## Coatomer subunit beta (COPB1), Chlorocebus sabaeus

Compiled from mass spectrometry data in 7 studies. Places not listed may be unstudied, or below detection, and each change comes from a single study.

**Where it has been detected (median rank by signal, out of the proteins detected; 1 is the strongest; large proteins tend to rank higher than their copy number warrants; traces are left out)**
Vero E6 cells (Chlorocebus sabaeus with Severe acute respiratory syndrome coronavirus 2) [rank 340 of 2900 (6 studies, 230 to 890)]
Vero E6 cells [rank 620 of 5100 (2 studies, 360 to 880)]
COS-7 cells [rank 1000 of 7900 (1 study)]